Plasma lipids in high-fat-fed, streptozotocin-treated male C57BL/6 mice after a switch to low-fat diet, versus continued high-fat diet

Male C57BL/6 mice were fed a 60% fat diet from 5 weeks of age and given streptozotocin at 12 weeks. Streptozotocin is a toxin that destroys pancreatic beta cells, and combined with high-fat feeding it models type 2 diabetes. At 16 weeks some of these mice were switched to a 10% fat diet, and plasma from both groups was collected at 24 weeks for reversed-phase LC-MS lipidomics in positive ion mode.

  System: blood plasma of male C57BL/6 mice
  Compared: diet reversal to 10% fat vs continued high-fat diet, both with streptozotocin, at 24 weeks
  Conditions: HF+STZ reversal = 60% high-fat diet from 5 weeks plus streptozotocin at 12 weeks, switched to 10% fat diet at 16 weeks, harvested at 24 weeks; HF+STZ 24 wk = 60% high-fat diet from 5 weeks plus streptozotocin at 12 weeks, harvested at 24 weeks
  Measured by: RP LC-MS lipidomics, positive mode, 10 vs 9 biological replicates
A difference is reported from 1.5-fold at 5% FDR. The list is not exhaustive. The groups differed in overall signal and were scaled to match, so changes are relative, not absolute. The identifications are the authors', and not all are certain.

Of 389 compounds compared, 36 were higher and 22 lower in “HF+STZ reversal” than in “HF+STZ 24 wk”.

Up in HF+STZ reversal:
molecule	fold	consistent replicates	q
PC 40:1	5.9x	10/10	0.05
TG 56:3	4.2x	10/10	0.0002
TG 62:8	3.9x	10/10	0.001
PC 32:1	3.5x	10/10	0.001
LPC 16:1	3.1x	10/10	0.001
TG 56:4	2.8x	10/10	0.0002
TG 58:5	2.8x	10/10	0.005
TG 55:3	2.8x	9/10	0.003
TG 58:3	2.7x	10/10	0.002
TG 58:6	2.7x	10/10	0.007
TG 48:2	2.7x	10/10	0.0002
TG 53:3	2.6x	10/10	0.0005
TG 54:3	2.6x	10/10	0.0002
DG 38:4	2.6x	10/10	0.007
TG 50:4	2.6x	10/10	0.009
CE 16:1	2.6x	10/10	0.0002
DG 38:2	2.6x	10/10	0.005
TG 50:3	2.6x	10/10	0.0005
TG 58:4	2.5x	10/10	0.001
TG 50:2	2.5x	10/10	0.0005
TG 58:7	2.4x	10/10	0.0005
TG 56:2	2.3x	8/10	0.03
TG 56:5	2.2x	10/10	0.0009
TG 60:8	2.2x	10/10	0.0009
PE 36:5	2.2x	10/10	0.02
LPC 17:1	2.1x	9/10	0.03
TG 60:7	2.1x	10/10	0.03
LPC P-20:0	2.1x	9/10	0.03
TG 54:2	2x	10/10	0.02
LPC 18:1	1.9x	9/10	0.01
TG 50:1	1.8x	10/10	0.001
LPC 14:0	1.8x	10/10	0.007
DG 38:5	1.7x	10/10	0.03
TG 54:4	1.7x	9/10	0.007
TG 51:2	1.7x	10/10	0.004
TG 48:1	1.7x	10/10	0.02

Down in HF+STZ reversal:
compound	fold	consistent replicates	q
PE P-40:1	3.4x	10/10	0.005
SM 38:1	3.2x	10/10	0.001
TG 64:16	3.2x	10/10	0.005
TG 62:15	3.1x	10/10	0.0008
SM 38:4	3.1x	10/10	0.004
SM 40:0	2.8x	10/10	0.0005
SM 39:1	2.8x	10/10	0.03
SM 39:0	2.7x	10/10	0.001
TG 57:1	2.7x	10/10	0.03
SM 32:0	2.7x	10/10	0.02
TG 58:12	2.6x	10/10	0.01
SM 40:1	2.5x	10/10	0.001
TG 60:13	2.5x	10/10	0.001
SM 36:2	2.3x	10/10	0.005
SM 38:0	2.1x	10/10	0.001
DG 44:2	2.1x	9/10	0.03
PC 38:7	2.1x	10/10	0.006
SM 33:1	1.9x	10/10	0.03
SM 35:2	1.7x	10/10	0.008
CE 20:4	1.7x	10/10	0.004
PE P-38:3	1.7x	10/10	0.02
CE 16:0	1.6x	10/10	0.05

After the diet switch, many triglycerides and some diglycerides are higher, along with CE 16:1 and LPC 16:1, a pattern that fits increased lipogenesis on a carbohydrate-rich diet. Sphingomyelins and very highly unsaturated triglycerides are lower.